== Proteome of untreated human MOLM-13 acute myeloid leukemia cells (rows 1–468 of 7490) ==

MOLM-13 is a human acute myeloid leukemia cell line derived from a patient with monocytic leukemia. It is widely used to study leukemia cell growth and leukemia stem cell programs. Here whole-cell lysates of untreated cells were digested with trypsin and analysed by label-free tandem mass spectrometry.

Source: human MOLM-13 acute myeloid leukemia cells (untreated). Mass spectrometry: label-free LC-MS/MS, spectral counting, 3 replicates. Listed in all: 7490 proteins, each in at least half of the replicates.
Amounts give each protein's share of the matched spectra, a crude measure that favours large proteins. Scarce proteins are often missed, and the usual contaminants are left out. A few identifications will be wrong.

Elongation factor 2 (EEF2)	0.81%
Actin, cytoplasmic 1 (ACTB)	0.78%
Heat shock cognate 71 kDa protein (HSPA8)	0.73%
Alpha-enolase (ENO1)	0.66%
Glyceraldehyde-3-phosphate dehydrogenase (GAPDH)	0.63%
60 kDa heat shock protein, mitochondrial (HSPD1)	0.6%
DNA-dependent protein kinase catalytic subunit (PRKDC)	0.58%
Tubulin beta chain (TUBB)	0.51%
Heat shock protein HSP 90-beta (HSP90AB1)	0.49%
Elongation factor 1-alpha 1 (EEF1A1)	0.43%
Myosin-9 (MYH9)	0.43%
Tubulin alpha-1B chain (TUBA1B)	0.42%
Fatty acid synthase (FASN)	0.42%
Actin, cytoplasmic 2 (ACTG1)	0.42%
Plastin-2 (LCP1)	0.37%
Neuroblast differentiation-associated protein AHNAK (AHNAK)	0.34%
Endoplasmic reticulum chaperone BiP (HSPA5)	0.34%
Heterogeneous nuclear ribonucleoprotein K (HNRNPK)	0.34%
Moesin (MSN)	0.34%
Calreticulin (CALR)	0.31%
Pyruvate kinase PKM (PKM)	0.31%
Talin-1 (TLN1)	0.3%
Fructose-bisphosphate aldolase A (ALDOA)	0.3%
Peptidyl-prolyl cis-trans isomerase A (PPIA)	0.27%
Heat shock protein HSP 90-alpha (HSP90AA1)	0.27%
Protein disulfide-isomerase (P4HB)	0.26%
Filamin-A (FLNA)	0.26%
Clathrin heavy chain 1 (CLTC)	0.26%
ATP synthase F(1) complex subunit beta, mitochondrial (ATP5F1B)	0.25%
Eukaryotic initiation factor 4A-I (EIF4A1)	0.25%
Leucine-rich PPR motif-containing protein, mitochondrial (LRPPRC)	0.25%
Plectin (PLEC)	0.23%
Tubulin beta-4B chain (TUBB4B)	0.23%
Histone H2B type 1-C/E/F/G/I (H2BC4/H2BC9)	0.23%
Alpha-actinin-4 (ACTN4)	0.23%
Phosphoglycerate kinase 1 (PGK1)	0.22%
Profilin-1 (PFN1)	0.22%
Ubiquitin-like modifier-activating enzyme 1 (UBA1)	0.21%
Heterogeneous nuclear ribonucleoprotein M (HNRNPM)	0.21%
Ras GTPase-activating-like protein IQGAP1 (IQGAP1)	0.2%
Transitional endoplasmic reticulum ATPase (VCP)	0.2%
Heterogeneous nuclear ribonucleoprotein U (HNRNPU)	0.2%
Nucleolin (NCL)	0.2%
Cytoplasmic dynein 1 heavy chain 1 (DYNC1H1)	0.2%
L-lactate dehydrogenase A chain (LDHA)	0.19%
calmodulin (NP_001734.1)	0.18%
Endoplasmin (HSP90B1)	0.18%
T-complex protein 1 subunit beta (CCT2)	0.18%
Stress-70 protein, mitochondrial (HSPA9)	0.18%
Eukaryotic translation initiation factor 5A-1 (EIF5A)	0.17%
ATP synthase F(1) complex subunit alpha, mitochondrial (ATP5F1A)	0.17%
Heterogeneous nuclear ribonucleoproteins A2/B1 (HNRNPA2B1)	0.17%
ATP-dependent RNA helicase A (DHX9)	0.17%
Lamin-B1 (LMNB1)	0.17%
Transketolase (TKT)	0.17%
T-complex protein 1 subunit epsilon (CCT5)	0.17%
Heterogeneous nuclear ribonucleoprotein L (HNRNPL)	0.17%
Bifunctional glutamate/proline--tRNA ligase (EPRS1)	0.17%
X-ray repair cross-complementing protein 5 (XRCC5)	0.17%
ATP-citrate synthase (ACLY)	0.16%
Phosphoglycerate mutase 1 (PGAM1)	0.16%
Filamin-B (FLNB)	0.16%
X-ray repair cross-complementing protein 6 (XRCC6)	0.16%
Vimentin (VIM)	0.16%
Glucose-6-phosphate isomerase (GPI)	0.16%
Nucleolar RNA helicase 2 (DDX21)	0.16%
Nucleophosmin (NPM1)	0.16%
Pre-mRNA-processing-splicing factor 8 (PRPF8)	0.15%
Valine--tRNA ligase (VARS1)	0.15%
T-complex protein 1 subunit alpha (TCP1)	0.15%
T-complex protein 1 subunit eta (CCT7)	0.15%
T-complex protein 1 subunit gamma (CCT3)	0.15%
Heterogeneous nuclear ribonucleoprotein Q (SYNCRIP)	0.15%
14-3-3 protein zeta/delta (YWHAZ)	0.15%
Chloride intracellular channel protein 1 (CLIC1)	0.15%
Core histone macro-H2A.1 (MACROH2A1)	0.15%
Ubiquitin-ribosomal protein eS31 fusion protein (RPS27A)	0.14%
Histone H4 (H4C1)	0.14%
Bifunctional purine biosynthesis protein ATIC (ATIC)	0.14%
Protein disulfide-isomerase A3 (PDIA3)	0.14%
Spliceosome RNA helicase DDX39B (DDX39B)	0.14%
Stalled ribosome sensor GCN1 (GCN1)	0.14%
Cofilin-1 (CFL1)	0.14%
Calnexin (CANX)	0.14%
L-lactate dehydrogenase B chain (LDHB)	0.14%
Actin-related protein 2 (ACTR2)	0.14%
Interleukin enhancer-binding factor 3 (ILF3)	0.14%
U5 small nuclear ribonucleoprotein 200 kDa helicase (SNRNP200)	0.14%
Inosine-5'-monophosphate dehydrogenase 2 (IMPDH2)	0.14%
Heat shock protein 105 kDa (HSPH1)	0.14%
Small ribosomal subunit protein eS12 (RPS12)	0.13%
Importin subunit beta-1 (KPNB1)	0.13%
Thioredoxin (TXN)	0.13%
Splicing factor, proline- and glutamine-rich (SFPQ)	0.12%
Rab GDP dissociation inhibitor beta (GDI2)	0.12%
Transgelin-2 (TAGLN2)	0.12%
Polypyrimidine tract-binding protein 1 (PTBP1)	0.12%
Protein diaphanous homolog 1 (DIAPH1)	0.12%
Trifunctional enzyme subunit alpha, mitochondrial (HADHA)	0.12%
Matrin-3 (MATR3)	0.12%
T-complex protein 1 subunit zeta (CCT6A)	0.12%
DNA replication licensing factor MCM7 (MCM7)	0.12%
Proliferation-associated protein 2G4 (PA2G4)	0.12%
Polyadenylate-binding protein 1 (PABPC1)	0.12%
Histone H3.2 (H3C15)	0.12%
Heterogeneous nuclear ribonucleoprotein H (HNRNPH1)	0.12%
Adenylate kinase 2, mitochondrial (AK2)	0.12%
Staphylococcal nuclease domain-containing protein 1 (SND1)	0.12%
DNA replication licensing factor MCM3 (MCM3)	0.11%
Small ribosomal subunit protein uS19 (RPS15)	0.11%
Heterogeneous nuclear ribonucleoprotein A1 (HNRNPA1)	0.11%
14-3-3 protein beta/alpha (YWHAB)	0.11%
Neutral alpha-glucosidase AB (GANAB)	0.11%
T-complex protein 1 subunit theta (CCT8)	0.11%
DNA replication licensing factor MCM4 (MCM4)	0.11%
Alpha-actinin-1 (ACTN1)	0.11%
histone H2A type 2-A (H2AC19)	0.11%
Alanine--tRNA ligase, cytoplasmic (AARS1)	0.11%
Heat shock 70 kDa protein 4 (HSPA4)	0.11%
Glycogen phosphorylase, liver form (PYGL)	0.11%
Integrin alpha-L (ITGAL)	0.11%
Triosephosphate isomerase (TPI1)	0.11%
Far upstream element-binding protein 2 (KHSRP)	0.11%
Malate dehydrogenase, mitochondrial (MDH2)	0.11%
Poly [ADP-ribose] polymerase 1 (PARP1)	0.11%
Transcription intermediary factor 1-beta (TRIM28)	0.11%
Liver carboxylesterase 1 (CES1)	0.11%
Eukaryotic translation initiation factor 3 subunit A (EIF3A)	0.11%
Splicing factor 3B subunit 1 (SF3B1)	0.1%
DNA topoisomerase 2-alpha (TOP2A)	0.1%
Protein disulfide-isomerase A6 (PDIA6)	0.1%
Ribonuclease inhibitor (RNH1)	0.1%
Heat shock 70 kDa protein 1A (HSPA1A)	0.1%
Adenylyl cyclase-associated protein 1 (CAP1)	0.1%
Large ribosomal subunit protein uL4 (RPL4)	0.1%
Multifunctional protein CAD (CAD)	0.1%
Tripeptidyl-peptidase 2 (TPP2)	0.1%
Spectrin alpha chain, non-erythrocytic 1 (SPTAN1)	0.1%
Small ribosomal subunit protein uS7 (RPS5)	0.1%
Catalase (CAT)	0.099%
Non-POU domain-containing octamer-binding protein (NONO)	0.099%
Leucine--tRNA ligase, cytoplasmic (LARS1)	0.099%
DNA replication licensing factor MCM2 (MCM2)	0.098%
T-complex protein 1 subunit delta (CCT4)	0.098%
Actin-related protein 3 (ACTR3)	0.097%
Proliferation marker protein Ki-67 (MKI67)	0.096%
Exportin-2 (CSE1L)	0.096%
Small ribosomal subunit protein RACK1 (RACK1)	0.096%
Phosphoribosylformylglycinamidine synthase (PFAS)	0.096%
Proliferating cell nuclear antigen (PCNA)	0.096%
Small ribosomal subunit protein eS1 (RPS3A)	0.095%
Lupus La protein (SSB)	0.095%
Nucleoprotein TPR (TPR)	0.094%
C-1-tetrahydrofolate synthase, cytoplasmic (MTHFD1)	0.094%
Cullin-associated NEDD8-dissociated protein 1 (CAND1)	0.093%
Small ribosomal subunit protein uS2 (RPSA)	0.092%
Splicing factor 3B subunit 3 (SF3B3)	0.092%
Elongation factor 1-gamma (EEF1G)	0.091%
Nuclear autoantigenic sperm protein (NASP)	0.091%
Actin, alpha cardiac muscle 1 (ACTC1)	0.091%
Heterogeneous nuclear ribonucleoprotein A3 (HNRNPA3)	0.09%
Glycine--tRNA ligase (GARS1)	0.09%
General transcription factor II-I (GTF2I)	0.09%
RNA-splicing ligase RtcB homolog (RTCB)	0.09%
Glutamine--tRNA ligase (QARS1)	0.09%
Stress-induced-phosphoprotein 1 (STIP1)	0.09%
26S proteasome regulatory subunit 6A (PSMC3)	0.089%
Chromodomain-helicase-DNA-binding protein 4 (CHD4)	0.089%
Complement component 1 Q subcomponent-binding protein, mitochondrial (C1QBP)	0.088%
Acidic leucine-rich nuclear phosphoprotein 32 family member A (ANP32A)	0.088%
High mobility group protein B1 (HMGB1)	0.088%
E3 ubiquitin-protein ligase HUWE1 (HUWE1)	0.087%
DNA replication licensing factor MCM6 (MCM6)	0.087%
Serine/threonine-protein phosphatase 2A 65 kDa regulatory subunit A alpha isoform (PPP2R1A)	0.087%
Trifunctional purine biosynthetic protein adenosine-3 (GART)	0.087%
Coatomer subunit alpha (COPA)	0.086%
Endoplasmic reticulum resident protein 29 (ERP29)	0.086%
Eukaryotic translation initiation factor 4 gamma 1 (EIF4G1)	0.086%
Hypoxia up-regulated protein 1 (HYOU1)	0.086%
Probable ATP-dependent RNA helicase DDX5 (DDX5)	0.086%
SERPINE1 mRNA-binding protein 1 (SERBP1)	0.085%
116 kDa U5 small nuclear ribonucleoprotein component (EFTUD2)	0.085%
Galectin-1 (LGALS1)	0.083%
Importin-5 (IPO5)	0.083%
14-3-3 protein epsilon (YWHAE)	0.083%
Heat shock protein beta-1 (HSPB1)	0.082%
Myb-binding protein 1A (MYBBP1A)	0.082%
Probable ATP-dependent RNA helicase DDX17 (DDX17)	0.082%
Tyrosine-protein phosphatase non-receptor type 6 (PTPN6)	0.082%
Large ribosomal subunit protein uL30 (RPL7)	0.082%
DNA replication licensing factor MCM5 (MCM5)	0.081%
Protein LYRIC (MTDH)	0.081%
ATP-dependent RNA helicase DDX18 (DDX18)	0.081%
Small ribosomal subunit protein uS3 (RPS3)	0.081%
DNA repair nuclease/redox regulator APEX1 (APEX1)	0.08%
Dihydropyrimidinase-related protein 2 (DPYSL2)	0.08%
Large ribosomal subunit protein uL18 (RPL5)	0.08%
Threonine--tRNA ligase 1, cytoplasmic (TARS1)	0.08%
Lysine--tRNA ligase (KARS1)	0.079%
26S proteasome non-ATPase regulatory subunit 2 (PSMD2)	0.079%
Serine/arginine-rich splicing factor 1 (SRSF1)	0.078%
Non-selective voltage-gated ion channel VDAC1 (VDAC1)	0.078%
Asparagine--tRNA ligase, cytoplasmic (NARS1)	0.078%
1,4-alpha-glucan-branching enzyme (GBE1)	0.078%
Nuclear mitotic apparatus protein 1 (NUMA1)	0.077%
Prothymosin alpha (PTMA)	0.077%
Splicing factor U2AF 65 kDa subunit (U2AF2)	0.077%
Heterogeneous nuclear ribonucleoproteins C1/C2 (HNRNPC)	0.077%
Thymosin beta-4 (TMSB4X)	0.076%
DNA topoisomerase 2-beta (TOP2B)	0.076%
Protein disulfide-isomerase A4 (PDIA4)	0.076%
14-3-3 protein gamma (YWHAG)	0.075%
Exportin-1 (XPO1)	0.075%
Isoleucine--tRNA ligase, cytoplasmic (IARS1)	0.075%
Cell cycle and apoptosis regulator protein 2 (CCAR2)	0.075%
Bifunctional phosphoribosylaminoimidazole carboxylase/phosphoribosylaminoimidazole succinocarboxamide synthetase (PAICS)	0.074%
Nucleoside diphosphate kinase B (NME2)	0.074%
Histone H1.5 (H1-5)	0.074%
Large ribosomal subunit protein uL1 (RPL10A)	0.072%
Structural maintenance of chromosomes protein 2 (SMC2)	0.072%
Poly(rC)-binding protein 1 (PCBP1)	0.072%
Peroxiredoxin-1 (PRDX1)	0.072%
ATP-dependent RNA helicase DDX1 (DDX1)	0.071%
Microtubule-actin cross-linking factor 1, isoforms 1/2/3/4/5 (MACF1)	0.071%
Tubulin--tyrosine ligase-like protein 12 (TTLL12)	0.071%
Serine hydroxymethyltransferase, mitochondrial (SHMT2)	0.071%
Perilipin-3 (PLIN3)	0.071%
Deoxyuridine 5'-triphosphate nucleotidohydrolase, mitochondrial (DUT)	0.071%
RNA-binding motif protein, X chromosome (RBMX)	0.071%
Ezrin (EZR)	0.07%
Purine nucleoside phosphorylase (PNP)	0.07%
Heterogeneous nuclear ribonucleoprotein U-like protein 1 (HNRNPUL1)	0.07%
Large ribosomal subunit protein uL10 (RPLP0)	0.07%
Heterogeneous nuclear ribonucleoprotein D0 (HNRNPD)	0.07%
Eukaryotic translation initiation factor 3 subunit C (EIF3C)	0.07%
Integrin beta-2 (ITGB2)	0.069%
FACT complex subunit SPT16 (SUPT16H)	0.069%
Tropomyosin alpha-3 chain (TPM3)	0.069%
Transaldolase (TALDO1)	0.069%
Dolichyl-diphosphooligosaccharide--protein glycosyltransferase subunit 1 (RPN1)	0.069%
Large ribosomal subunit protein P1 (RPLP1)	0.069%
ATP-dependent RNA helicase DDX39A (DDX39A)	0.069%
Isocitrate dehydrogenase [NADP], mitochondrial (IDH2)	0.068%
Lon protease homolog, mitochondrial (LONP1)	0.068%
E3 SUMO-protein ligase RanBP2 (RANBP2)	0.068%
Prelamin-A/C (LMNA)	0.068%
6-phosphogluconate dehydrogenase, decarboxylating (PGD)	0.068%
Rho guanine nucleotide exchange factor 1 (ARHGEF1)	0.067%
Acetyl-CoA acetyltransferase, mitochondrial (ACAT1)	0.067%
Glutamate dehydrogenase 1, mitochondrial (GLUD1)	0.067%
proteasome-associated protein ECM29 homolog (NP_001073867.1)	0.067%
RNA-binding protein FUS (FUS)	0.067%
THO complex subunit 4 (ALYREF)	0.067%
Coronin-1A (CORO1A)	0.067%
Transferrin receptor protein 1 (TFRC)	0.067%
Lamina-associated polypeptide 2, isoforms beta/gamma (TMPO)	0.067%
Prohibitin-2 (PHB2)	0.066%
Large ribosomal subunit protein uL3 (RPL3)	0.066%
Clustered mitochondria protein homolog (CLUH)	0.065%
Regulator of nonsense transcripts 1 (UPF1)	0.065%
Interleukin enhancer-binding factor 2 (ILF2)	0.065%
Cytosol aminopeptidase (LAP3)	0.065%
14-3-3 protein theta (YWHAQ)	0.065%
DNA (cytosine-5)-methyltransferase 1 (DNMT1)	0.065%
Vesicle-fusing ATPase (NSF)	0.065%
Parkinson disease protein 7 (PARK7)	0.065%
Cytochrome b-c1 complex subunit 1, mitochondrial (UQCRC1)	0.065%
D-3-phosphoglycerate dehydrogenase (PHGDH)	0.064%
ATP-binding cassette sub-family E member 1 (ABCE1)	0.064%
Myosin light polypeptide 6 (MYL6)	0.064%
Large ribosomal subunit protein uL22 (RPL17)	0.064%
Elongation factor Tu, mitochondrial (TUFM)	0.064%
Eukaryotic translation initiation factor 5B (EIF5B)	0.064%
Ras GTPase-activating protein-binding protein 1 (G3BP1)	0.064%
Heterogeneous nuclear ribonucleoprotein F (HNRNPF)	0.064%
Ribonucleoside-diphosphate reductase large subunit (RRM1)	0.064%
Protein arginine N-methyltransferase 1 (PRMT1)	0.064%
Poly(U)-binding-splicing factor PUF60 (PUF60)	0.064%
Rho GDP-dissociation inhibitor 2 (ARHGDIB)	0.063%
Annexin A2 (ANXA2)	0.063%
Caprin-1 (CAPRIN1)	0.063%
Eukaryotic translation initiation factor 3 subunit E (EIF3E)	0.063%
Y-box-binding protein 1 (YBX1)	0.063%
Dedicator of cytokinesis protein 8 (DOCK8)	0.063%
Eukaryotic translation initiation factor 3 subunit B (EIF3B)	0.062%
Glutathione S-transferase P (GSTP1)	0.062%
Small ribosomal subunit protein eS4, X isoform (RPS4X)	0.062%
Elongation factor 1-beta (EEF1B2)	0.062%
Myeloblastin (PRTN3)	0.062%
Ribonucleoprotein PTB-binding 1 (RAVER1)	0.062%
Spectrin beta chain, non-erythrocytic 1 (SPTBN1)	0.062%
ATP-dependent RNA helicase DDX3X (DDX3X)	0.062%
ATP synthase peripheral stalk subunit d, mitochondrial (ATP5PD)	0.062%
Peptidyl-prolyl cis-trans isomerase B (PPIB)	0.062%
Unconventional myosin-If (MYO1F)	0.062%
Small ribosomal subunit protein eS26 (RPS26)	0.062%
Extended synaptotagmin-1 (ESYT1)	0.061%
Histone-binding protein RBBP4 (RBBP4)	0.061%
Splicing factor 3A subunit 1 (SF3A1)	0.061%
Large ribosomal subunit protein eL6 (RPL6)	0.061%
Vinculin (VCL)	0.061%
Programmed cell death 6-interacting protein (PDCD6IP)	0.061%
Citrate synthase, mitochondrial (CS)	0.061%
Large ribosomal subunit protein eL8 (RPL7A)	0.061%
Elongation factor 1-delta (EEF1D)	0.061%
Aspartate--tRNA ligase, cytoplasmic (DARS1)	0.061%
Trifunctional enzyme subunit beta, mitochondrial (HADHB)	0.061%
Midasin (MDN1)	0.061%
Proteasome subunit alpha type-1 (PSMA1)	0.06%
Ran GTPase-activating protein 1 (RANGAP1)	0.06%
Macrophage-capping protein (CAPG)	0.06%
Small ribosomal subunit protein uS5 (RPS2)	0.06%
Vigilin (HDLBP)	0.06%
Structural maintenance of chromosomes protein 1A (SMC1A)	0.06%
PDZ and LIM domain protein 1 (PDLIM1)	0.06%
Dynamin-2 (DNM2)	0.059%
Small ribosomal subunit protein eS7 (RPS7)	0.059%
Cytochrome b-c1 complex subunit 2, mitochondrial (UQCRC2)	0.059%
5'-3' exoribonuclease 2 (XRN2)	0.059%
Methionine--tRNA ligase, cytoplasmic (MARS1)	0.058%
Eukaryotic translation initiation factor 3 subunit D (EIF3D)	0.058%
26S proteasome regulatory subunit 6B (PSMC4)	0.058%
Hydroxymethylglutaryl-CoA synthase, cytoplasmic (HMGCS1)	0.058%
Heterogeneous nuclear ribonucleoprotein R (HNRNPR)	0.058%
Tyrosine--tRNA ligase, cytoplasmic (YARS1)	0.058%
Mitochondrial import receptor subunit TOM20 homolog (TOMM20)	0.057%
Phosphopentomutase (PGM2)	0.057%
Serrate RNA effector molecule homolog (SRRT)	0.057%
V-type proton ATPase subunit B, brain isoform (ATP6V1B2)	0.057%
Splicing factor 3B subunit 2 (SF3B2)	0.057%
ATP synthase F(1) complex subunit delta, mitochondrial (ATP5F1D)	0.056%
Heat shock protein 75 kDa, mitochondrial (TRAP1)	0.056%
UDP-glucose:glycoprotein glucosyltransferase 1 (UGGT1)	0.056%
DNA topoisomerase 1 (TOP1)	0.056%
Adenosylhomocysteinase (AHCY)	0.056%
Microtubule-associated protein 4 (MAP4)	0.056%
F-actin-capping protein subunit beta (CAPZB)	0.056%
Nuclear pore membrane glycoprotein 210 (NUP210)	0.055%
Splicing factor 3A subunit 3 (SF3A3)	0.055%
Aconitate hydratase, mitochondrial (ACO2)	0.055%
Cytochrome c oxidase subunit 5A, mitochondrial (COX5A)	0.055%
Heterogeneous nuclear ribonucleoprotein D-like (HNRNPDL)	0.055%
Carbonic anhydrase 2 (CA2)	0.055%
Peptidyl-prolyl cis-trans isomerase FKBP4 (FKBP4)	0.055%
Lysosomal alpha-mannosidase (MAN2B1)	0.055%
Protein RCC2 (RCC2)	0.055%
Isocitrate dehydrogenase [NADP] cytoplasmic (IDH1)	0.055%
Nucleosome assembly protein 1-like 1 (NAP1L1)	0.055%
ATP-dependent RNA helicase DDX3Y (DDX3Y)	0.055%
Large ribosomal subunit protein P2 (RPLP2)	0.054%
Delta(3,5)-Delta(2,4)-dienoyl-CoA isomerase, mitochondrial (ECH1)	0.054%
Coatomer subunit gamma-1 (COPG1)	0.054%
Condensin complex subunit 1 (NCAPD2)	0.054%
26S proteasome regulatory subunit 7 (PSMC2)	0.054%
RuvB-like 2 (RUVBL2)	0.054%
Tyrosine-protein kinase Lyn (LYN)	0.054%
Nucleolar protein 56 (NOP56)	0.054%
Neutrophil elastase (ELANE)	0.053%
Ribosome-binding protein 1 (RRBP1)	0.053%
Proteasome subunit beta type-7 (PSMB7)	0.053%
Thioredoxin domain-containing protein 5 (TXNDC5)	0.053%
SUMO-activating enzyme subunit 2 (UBA2)	0.053%
Nuclear migration protein nudC (NUDC)	0.053%
Splicing factor 1 (SF1)	0.053%
Methionine aminopeptidase 2 (METAP2)	0.053%
RNA cytidine acetyltransferase (NAT10)	0.053%
U1 small nuclear ribonucleoprotein 70 kDa (SNRNP70)	0.053%
Arginine--tRNA ligase, cytoplasmic (RARS1)	0.052%
Structural maintenance of chromosomes protein 4 (SMC4)	0.052%
ATP-binding cassette sub-family F member 1 (ABCF1)	0.052%
Exosome RNA helicase MTR4 (MTREX)	0.052%
Metastasis-associated protein MTA2 (MTA2)	0.052%
ATP-dependent RNA helicase DHX15 (DHX15)	0.052%
Proteasome activator complex subunit 1 (PSME1)	0.052%
GMP synthase [glutamine-hydrolyzing] (GMPS)	0.052%
Cold shock domain-containing protein E1 (CSDE1)	0.052%
Adenosine kinase (ADK)	0.052%
Peroxiredoxin-6 (PRDX6)	0.052%
Tropomodulin-3 (TMOD3)	0.052%
Large ribosomal subunit protein uL5 (RPL11)	0.052%
Leukocyte elastase inhibitor (SERPINB1)	0.052%
Heterogeneous nuclear ribonucleoprotein A/B (HNRNPAB)	0.052%
Nucleosome assembly protein 1-like 4 (NAP1L4)	0.052%
Pericentriolar material 1 protein (PCM1)	0.051%
Ubiquitin carboxyl-terminal hydrolase 5 (USP5)	0.051%
DNA polymerase delta catalytic subunit (POLD1)	0.051%
Nucleolar and coiled-body phosphoprotein 1 (NOLC1)	0.051%
DNA-binding protein SATB1 (SATB1)	0.051%
Nuclear pore complex protein Nup93 (NUP93)	0.051%
Transcription elongation factor A protein 1 (TCEA1)	0.051%
Vasodilator-stimulated phosphoprotein (VASP)	0.051%
Protein transport protein Sec23B (SEC23B)	0.05%
CYFIP-related Rac1 interactor B (CYRIB)	0.05%
Inorganic pyrophosphatase (PPA1)	0.05%
Far upstream element-binding protein 1 (FUBP1)	0.05%
26S proteasome non-ATPase regulatory subunit 1 (PSMD1)	0.05%
Phosphoserine aminotransferase (PSAT1)	0.05%
Medium-chain specific acyl-CoA dehydrogenase, mitochondrial (ACADM)	0.05%
Importin-4 (IPO4)	0.05%
Small ribosomal subunit protein eS8 (RPS8)	0.049%
Sodium/potassium-transporting ATPase subunit alpha-1 (ATP1A1)	0.049%
NADH-ubiquinone oxidoreductase 75 kDa subunit, mitochondrial (NDUFS1)	0.049%
Protein flightless-1 homolog (FLII)	0.049%
Fatty acid-binding protein 5 (FABP5)	0.049%
Small ribosomal subunit protein uS12 (RPS23)	0.049%
Tubulin beta-6 chain (TUBB6)	0.049%
RNA-binding protein 39 (RBM39)	0.049%
E3 ubiquitin-protein ligase UBR4 (UBR4)	0.049%
Transportin-1 (TNPO1)	0.049%
Glutathione S-transferase omega-1 (GSTO1)	0.049%
WD repeat-containing protein 1 (WDR1)	0.049%
MICOS complex subunit MIC60 (IMMT)	0.049%
Coatomer subunit beta (COPB1)	0.049%
2-oxoglutarate dehydrogenase complex component E1 (OGDH)	0.048%
SWI/SNF-related matrix-associated actin-dependent regulator of chromatin subfamily A member 5 (SMARCA5)	0.048%
Ubiquitin-associated protein 2-like (UBAP2L)	0.048%
Serine/threonine-protein kinase PAK 2 (PAK2)	0.048%
F-actin-capping protein subunit alpha-1 (CAPZA1)	0.048%
Protein SGT1 homolog (SUGT1)	0.048%
V-type proton ATPase catalytic subunit A (ATP6V1A)	0.048%
3-hydroxyacyl-CoA dehydrogenase type-2 (HSD17B10)	0.048%
Small ribosomal subunit protein eS19 (RPS19)	0.048%
Coatomer subunit beta' (COPB2)	0.048%
Transcription factor BTF3 (BTF3)	0.048%
Small ribosomal subunit protein uS11 (RPS14)	0.047%
Actin-related protein 2/3 complex subunit 2 (ARPC2)	0.047%
10 kDa heat shock protein, mitochondrial (HSPE1)	0.047%
Malate dehydrogenase, cytoplasmic (MDH1)	0.047%
Protein NDRG1 (NDRG1)	0.047%
Kinesin-1 heavy chain (KIF5B)	0.047%
UV excision repair protein RAD23 homolog B (RAD23B)	0.047%
Hepatoma-derived growth factor (HDGF)	0.047%
Puromycin-sensitive aminopeptidase (NPEPPS)	0.047%
Eukaryotic initiation factor 4A-III (EIF4A3)	0.047%
Importin subunit alpha-1 (KPNA2)	0.047%
Eukaryotic translation initiation factor 2 subunit 1 (EIF2S1)	0.046%
S-formylglutathione hydrolase (ESD)	0.046%
GTP-binding nuclear protein Ran (RAN)	0.046%
Importin-7 (IPO7)	0.046%
Peroxiredoxin-2 (PRDX2)	0.046%
Large ribosomal subunit protein uL11 (RPL12)	0.046%
Small ribosomal subunit protein uS15 (RPS13)	0.046%
Histone H1.2 (H1-2)	0.046%
Eukaryotic translation initiation factor 3 subunit I (EIF3I)	0.046%
Drebrin-like protein (DBNL)	0.046%
Nucleolar protein 58 (NOP58)	0.046%
DnaJ homolog subfamily A member 1 (DNAJA1)	0.046%
ADP-ribosylation factor 1 (ARF1)	0.046%
Zyxin (ZYX)	0.046%
Ubiquitin carboxyl-terminal hydrolase 14 (USP14)	0.046%
Electron transfer flavoprotein subunit alpha, mitochondrial (ETFA)	0.046%
Structural maintenance of chromosomes protein 3 (SMC3)	0.046%
Glutaredoxin-3 (GLRX3)	0.046%
Prohibitin 1 (PHB1)	0.046%
Fumarate hydratase, mitochondrial (FH)	0.046%
Squalene synthase (FDFT1)	0.045%
Eukaryotic translation initiation factor 4H (EIF4H)	0.045%
Dedicator of cytokinesis protein 2 (DOCK2)	0.045%
CTP synthase 1 (CTPS1)	0.045%
Dipeptidyl peptidase 3 (DPP3)	0.045%
Fumarylacetoacetase (FAH)	0.045%
Gelsolin (GSN)	0.045%
26S proteasome non-ATPase regulatory subunit 11 (PSMD11)	0.045%
Protein RRP5 homolog (PDCD11)	0.045%
Small ribosomal subunit protein uS13 (RPS18)	0.045%
Serine/arginine repetitive matrix protein 2 (SRRM2)	0.045%
Cell division cycle 5-like protein (CDC5L)	0.045%
Stathmin (STMN1)	0.045%

The most abundant proteins are the usual housekeeping set of a growing cell: translation factors (EEF2, EEF1A1), actin and tubulin, glycolytic enzymes (ENO1, GAPDH, PKM) and chaperones (HSPA8, HSPD1, HSP90AB1). The haematopoietic actin-bundling protein plastin-2 (LCP1) also ranks high, as expected for a blood-derived cell.